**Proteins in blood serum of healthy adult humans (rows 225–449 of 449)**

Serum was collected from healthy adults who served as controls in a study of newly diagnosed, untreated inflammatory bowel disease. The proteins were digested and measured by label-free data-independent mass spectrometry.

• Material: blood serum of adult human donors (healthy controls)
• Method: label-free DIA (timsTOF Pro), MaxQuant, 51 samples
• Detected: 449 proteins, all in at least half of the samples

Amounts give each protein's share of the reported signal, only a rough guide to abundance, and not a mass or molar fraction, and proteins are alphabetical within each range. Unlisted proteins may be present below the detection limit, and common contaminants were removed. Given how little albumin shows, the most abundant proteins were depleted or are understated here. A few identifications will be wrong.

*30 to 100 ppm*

| gene | accession | protein |
| --- | --- | --- |
| ADA2 | Q9NZK5 | Adenosine deaminase 2 |
| ADAMTS13 | Q76LX8 | A disintegrin and metalloproteinase with thrombospondin motifs 13 |
| ALDOA | P04075 | Fructose-bisphosphate aldolase A |
| ANGPTL3 | Q9Y5C1 | Angiopoietin-related protein 3 |
| AOC3 | Q16853 | Amine oxidase [copper-containing] 3 |
| APOA5 | Q6Q788 | Apolipoprotein A-V |
| CD163 | Q86VB7 | Scavenger receptor cysteine-rich type 1 protein M130 |
| CD44 | P16070 | CD44 antigen |
| CDH13 | P55290 | Cadherin-13 |
| CSF1R | P07333 | Macrophage colony-stimulating factor 1 receptor |
| DSG2 | Q14126 | Desmoglein-2 |
| F7 | P08709 | Coagulation factor VII |
| FUCA1 | P04066 | Tissue alpha-L-fucosidase |
| HBD | P02042 | Hemoglobin subunit delta |
| HSP90B1 | P14625 | Endoplasmin |
| ICAM1 | P05362 | Intercellular adhesion molecule 1 |
| IGHD | P01880 | Immunoglobulin heavy constant delta |
| IGHV3-15 | A0A0B4J1V0 | Immunoglobulin heavy variable 3-15 |
| IGHV3-7 | P01780 | Immunoglobulin heavy variable 3-7 |
| IGHV3-72 | A0A0B4J1Y9 | Immunoglobulin heavy variable 3-72 |
| IGHV3-73 | A0A0B4J1V6 | Immunoglobulin heavy variable 3-73 |
| MCAM | P43121 | Cell surface glycoprotein MUC18 |
| OLFM1 | Q99784 | Noelin |
| PCSK9 | Q8NBP7 | Proprotein convertase subtilisin/kexin type 9 |
| PFN1 | P07737 | Profilin-1 |
| SH3BGRL3 | Q9H299 | SH3 domain-binding glutamic acid-rich-like protein 3 |
| SPARCL1 | Q14515 | SPARC-like protein 1 |
| SRGN | P10124 | Serglycin |
| TKT | P29401 | Transketolase |
| TUBB1 | Q9H4B7 | Tubulin beta-1 chain |
| YWHAZ | P63104 | 14-3-3 protein zeta/delta |

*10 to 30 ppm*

| gene | accession | protein |
| --- | --- | --- |
| ACTN1 | P12814 | Alpha-actinin-1 |
| ADGRF5 | Q8IZF2 | Adhesion G protein-coupled receptor F5 |
| ADIPOQ | Q15848 | Adiponectin |
| B2M | P61769 | Beta-2-microglobulin |
| BPGM | P07738 | Bisphosphoglycerate mutase |
| CA2 | P00918 | Carbonic anhydrase 2 |
| CAP1 | Q01518 | Adenylyl cyclase-associated protein 1 |
| CDHR2 | Q9BYE9 | Cadherin-related family member 2 |
| CETP | P11597 | Cholesteryl ester transfer protein |
| CFHR1 | Q03591 | Complement factor H-related protein 1 |
| CHGA | P10645 | Chromogranin-A |
| CNTN1 | Q12860 | Contactin-1 |
| DSC2 | Q02487 | Desmocollin-2 |
| ENG | P17813 | Endoglin |
| ENO1 | P06733 | Alpha-enolase |
| FAH | P16930 | Fumarylacetoacetase |
| FCGBP | Q9Y6R7 | IgGFc-binding protein |
| FLT4 | P35916 | Vascular endothelial growth factor receptor 3 |
| FUCA2 | Q9BTY2 | Plasma alpha-L-fucosidase |
| GANAB | Q14697 | Neutral alpha-glucosidase AB |
| GNPTG | Q9UJJ9 | N-acetylglucosamine-1-phosphotransferase subunit gamma |
| GPI | P06744 | Glucose-6-phosphate isomerase |
| HLA-A | P04439 | HLA class I histocompatibility antigen, A alpha chain |
| HSPA8 | P11142 | Heat shock cognate 71 kDa protein |
| HSPB1 | P04792 | Heat shock protein beta-1 |
| HYOU1 | Q9Y4L1 | Hypoxia up-regulated protein 1 |
| ICAM2 | P13598 | Intercellular adhesion molecule 2 |
| IGFBP5 | P24593 | Insulin-like growth factor-binding protein 5 |
| IGHA2 | P01877 | Immunoglobulin heavy constant alpha 2 |
| IGHG4 | P01861 | Immunoglobulin heavy constant gamma 4 |
| IGHV3-49 | A0A0A0MS15 | Immunoglobulin heavy variable 3-49 |
| IGKV2-24 | A0A0C4DH68 | Immunoglobulin kappa variable 2-24 |
| IGLC3 | P0DOY3 | Immunoglobulin lambda constant 3 |
| IGLV2-8 | P01709 | Immunoglobulin lambda variable 2-8 |
| IGLV3-21 | P80748 | Immunoglobulin lambda variable 3-21 |
| IGLV3-27 | P01718 | Immunoglobulin lambda variable 3-27 |
| IGLV7-46 | A0A075B6I9 | Immunoglobulin lambda variable 7-46 |
| IL1RAP | Q9NPH3 | Interleukin-1 receptor accessory protein |
| ITGB1 | P05556 | Integrin beta-1 |
| ITGB3 | P05106 | Integrin beta-3 |
| LDHA | P00338 | L-lactate dehydrogenase A chain |
| LRP1 | Q07954 | Prolow-density lipoprotein receptor-related protein 1 |
| LTA4H | P09960 | Leukotriene A-4 hydrolase |
| LTBP1 | Q14766 | Latent-transforming growth factor beta-binding protein 1 |
| MENT | Q9BUN1 | Protein MENT |
| MINPP1 | Q9UNW1 | Multiple inositol polyphosphate phosphatase 1 |
| MMRN2 | Q9H8L6 | Multimerin-2 |
| MPO | P05164 | Myeloperoxidase |
| MRC1 | P22897 | Macrophage mannose receptor 1 |
| NAGLU | P54802 | Alpha-N-acetylglucosaminidase |
| NOTUM | Q6P988 | Palmitoleoyl-protein carboxylesterase NOTUM |
| NRCAM | Q92823 | Neuronal cell adhesion molecule |
| P4HB | P07237 | Protein disulfide-isomerase |
| PAPPA | Q13219 | Pappalysin-1 |
| PEBP4 | Q96S96 | Phosphatidylethanolamine-binding protein 4 |
| PKM | P14618 | Pyruvate kinase PKM |
| PLXDC2 | Q6UX71 | Plexin domain-containing protein 2 |
| PPIB | P23284 | Peptidyl-prolyl cis-trans isomerase B |
| PSG2 | P11465 | Pregnancy-specific beta-1-glycoprotein 2 |
| PSG9 | Q00887 | Pregnancy-specific beta-1-glycoprotein 9 |
| PTPRF | P10586 | Receptor-type tyrosine-protein phosphatase F |
| PTPRG | P23470 | Receptor-type tyrosine-protein phosphatase gamma |
| PVR | P15151 | Poliovirus receptor |
| ROBO4 | Q8WZ75 | Roundabout homolog 4 |
| S100A9 | P06702 | Protein S100-A9 |
| SELENBP1 | Q13228 | Methanethiol oxidase |
| SERPINE1 | P05121 | Plasminogen activator inhibitor 1 |
| SOD3 | P08294 | Extracellular superoxide dismutase [Cu-Zn] |
| TAGLN2 | P37802 | Transgelin-2 |
| THBS4 | P35443 | Thrombospondin-4 |
| TPM4 | P67936 | Tropomyosin alpha-4 chain |
| TUBA4A | P68366 | Tubulin alpha-4A chain |
| WARS1 | P23381 | Tryptophan--tRNA ligase, cytoplasmic |
| WDR1 | O75083 | WD repeat-containing protein 1 |
| YWHAE | P62258 | 14-3-3 protein epsilon |

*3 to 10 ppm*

| gene name | protein id | description |
| --- | --- | --- |
| ACE | P12821 | Angiotensin-converting enzyme |
| ALDH1A1 | P00352 | Aldehyde dehydrogenase 1A1 |
| ALDOC | P09972 | Fructose-bisphosphate aldolase C |
| ANK1 | P16157 | Ankyrin-1 |
| ANTXR1 | Q9H6X2 | Anthrax toxin receptor 1 |
| ARF1 | P84077 | ADP-ribosylation factor 1 |
| B3GNT2 | Q9NY97 | N-acetyllactosaminide beta-1,3-N-acetylglucosaminyltransferase 2 |
| BLVRB | P30043 | Flavin reductase (NADPH) |
| CACNA2D1 | P54289 | Voltage-dependent calcium channel subunit alpha-2/delta-1 |
| CALR | P27797 | Calreticulin |
| CALU | O43852 | Calumenin |
| CDH2 | P19022 | Cadherin-2 |
| CES1 | P23141 | Liver carboxylesterase 1 |
| CFHR5 | Q9BXR6 | Complement factor H-related protein 5 |
| CFL1 | P23528 | Cofilin-1 |
| COL18A1 | P39060 | Collagen alpha-1(XVIII) chain |
| COL6A1 | P12109 | Collagen alpha-1(VI) chain |
| CPQ | Q9Y646 | Carboxypeptidase Q |
| DAG1 | Q14118 | Dystroglycan 1 |
| DKK3 | Q9UBP4 | Dickkopf-related protein 3 |
| EFEMP1 | Q12805 | EGF-containing fibulin-like extracellular matrix protein 1 |
| ENO2 | P09104 | Gamma-enolase |
| EPB41 | P11171 | Protein 4.1 |
| FAM20C | Q8IXL6 | Extracellular serine/threonine protein kinase FAM20C |
| FAP | Q12884 | Prolyl endopeptidase FAP |
| FCGR3B | O75015 | Low affinity immunoglobulin gamma Fc region receptor III-B |
| FGL1 | Q08830 | Fibrinogen-like protein 1 |
| GLIPR2 | Q9H4G4 | Golgi-associated plant pathogenesis-related protein 1 |
| GOLM1 | Q8NBJ4 | Golgi membrane protein 1 |
| GOT1 | P17174 | Aspartate aminotransferase, cytoplasmic |
| GSR | P00390 | Glutathione reductase, mitochondrial |
| GSS | P48637 | Glutathione synthetase |
| H4C1 | P62805 | Histone H4 |
| HEG1 | Q9ULI3 | Protein HEG homolog 1 |
| HLA-B | P01889 | HLA class I histocompatibility antigen, B alpha chain |
| HLA-C | P10321 | HLA class I histocompatibility antigen, C alpha chain |
| HSPA1A | P0DMV8 | Heat shock 70 kDa protein 1A |
| HYAL1 | Q12794 | Hyaluronidase-1 |
| IGHG3 | P01860 | Immunoglobulin heavy constant gamma 3 |
| IGHV1-18 | A0A0C4DH31 | Immunoglobulin heavy variable 1-18 |
| IGHV1-24 | A0A0C4DH33 | Immunoglobulin heavy variable 1-24 |
| IGHV1-3 | A0A0C4DH29 | Immunoglobulin heavy variable 1-3 |
| IGHV1-69-2 | A0A0G2JMI3 | Immunoglobulin heavy variable 1-69-2 |
| IGHV1-69D | A0A0B4J2H0 | Immunoglobulin heavy variable 1-69D |
| IGHV4-34 | P06331 | Immunoglobulin heavy variable 4-34 |
| IGHV5-51 | A0A0C4DH38 | Immunoglobulin heavy variable 5-51 |
| IGKV1-5 | P01602 | Immunoglobulin kappa variable 1-5 |
| IGKV3-7 | A0A075B6H7 | Probable non-functional immunoglobulin kappa variable 3-7 |
| IGKV3D-11 | A0A0A0MRZ8 | Immunoglobulin kappa variable 3D-11 |
| IGLV1-47 | P01700 | Immunoglobulin lambda variable 1-47 |
| IGLV8-61 | A0A075B6I0 | Immunoglobulin lambda variable 8-61 |
| KIT | P10721 | Mast/stem cell growth factor receptor Kit |
| LILRA3 | Q8N6C8 | Leukocyte immunoglobulin-like receptor subfamily A member 3 |
| LMAN2 | Q12907 | Vesicular integral-membrane protein VIP36 |
| MYL12A | P19105 | Myosin regulatory light chain 12A |
| NRP2 | O60462 | Neuropilin-2 |
| PCDH12 | Q9NPG4 | Protocadherin-12 |
| PDIA3 | P30101 | Protein disulfide-isomerase A3 |
| PGD | P52209 | 6-phosphogluconate dehydrogenase, decarboxylating |
| PGK1 | P00558 | Phosphoglycerate kinase 1 |
| PLEK | P08567 | Pleckstrin |
| PLXNB2 | O15031 | Plexin-B2 |
| PNP | P00491 | Purine nucleoside phosphorylase |
| PRKCSH | P14314 | Glucosidase 2 subunit beta |
| PROCR | Q9UNN8 | Endothelial protein C receptor |
| PSMA1 | P25786 | Proteasome subunit alpha type-1 |
| PTPRM | P28827 | Receptor-type tyrosine-protein phosphatase mu |
| PTPRS | Q13332 | Receptor-type tyrosine-protein phosphatase S |
| RARRES2 | Q99969 | Retinoic acid receptor responder protein 2 |
| RSU1 | Q15404 | Ras suppressor protein 1 |
| SELP | P16109 | P-selectin |
| SLC3A2 | P08195 | Amino acid transporter heavy chain SLC3A2 |
| SLC4A1 | P02730 | Band 3 anion transport protein |
| SNED1 | Q8TER0 | Sushi, nidogen and EGF-like domain-containing protein 1 |
| SPP1 | P10451 | Osteopontin |
| SPP2 | Q13103 | Secreted phosphoprotein 24 |
| STOM | P27105 | Stomatin |
| TNXA | Q16473 | Putative tenascin-XA |
| TPI1 | P60174 | Triosephosphate isomerase |
| TSKU | Q8WUA8 | Tsukushi |
| TUBA1C | Q9BQE3 | Tubulin alpha-1C chain |
| TUBB | P07437 | Tubulin beta chain |

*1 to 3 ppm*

| gene | accession | name |
| --- | --- | --- |
| ACTN4 | O43707 | Alpha-actinin-4 |
| AMY2A | P04746 | Pancreatic alpha-amylase |
| AOC1 | P19801 | Diamine oxidase [copper-containing] |
| ARG1 | P05089 | Arginase-1 |
| ARHGDIA | P52565 | Rho GDP-dissociation inhibitor 1 |
| BIN2 | Q9UBW5 | Bridging integrator 2 |
| CADM1 | Q9BY67 | Cell adhesion molecule 1 |
| CDH6 | P55285 | Cadherin-6 |
| CLIC1 | O00299 | Chloride intracellular channel protein 1 |
| CST6 | Q15828 | Cystatin-M |
| CTSG | P08311 | Cathepsin G |
| FCGR3A | P08637 | Low affinity immunoglobulin gamma Fc region receptor III-A |
| H2BC4 | P62807 | Histone H2B type 1-C/E/F/G/I |
| HBG1 | P69891 | Hemoglobin subunit gamma-1 |
| IGHV1-2 | P23083 | Immunoglobulin heavy variable 1-2 |
| IGHV3-23 | P01764 | Immunoglobulin heavy variable 3-23 |
| IGHV3-9 | P01782 | Immunoglobulin heavy variable 3-9 |
| IGKV1-16 | P04430 | Immunoglobulin kappa variable 1-16 |
| IGKV2D-40 | P01614 | Immunoglobulin kappa variable 2D-40 |
| IGKV3-20 | P01619 | Immunoglobulin kappa variable 3-20 |
| IGLV1-51 | P01701 | Immunoglobulin lambda variable 1-51 |
| IGLV2-11 | P01706 | Immunoglobulin lambda variable 2-11 |
| IGLV2-18 | A0A075B6J9 | Immunoglobulin lambda variable 2-18 |
| IGLV3-10 | A0A075B6K4 | Immunoglobulin lambda variable 3-10 |
| IL6ST | P40189 | Interleukin-6 receptor subunit beta |
| ILK | Q13418 | Scaffold protein ILK |
| MEGF8 | Q7Z7M0 | Multiple epidermal growth factor-like domains protein 8 |
| NID2 | Q14112 | Nidogen-2 |
| OAF | Q86UD1 | Out at first protein homolog |
| PARVB | Q9HBI1 | Beta-parvin |
| PCDH18 | Q9HCL0 | Protocadherin-18 |
| PRDX6 | P30041 | Peroxiredoxin-6 |
| PSG11 | Q9UQ72 | Pregnancy-specific beta-1-glycoprotein 11 |
| PSMB4 | P28070 | Proteasome subunit beta type-4 |
| SEMA4B | Q9NPR2 | Semaphorin-4B |
| SERPINB1 | P30740 | Leukocyte elastase inhibitor |

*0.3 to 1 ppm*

| gene name | accession | name |
| --- | --- | --- |
| IGHV3-38 | A0A0C4DH36 | Probable non-functional immunoglobulin heavy variable 3-38 |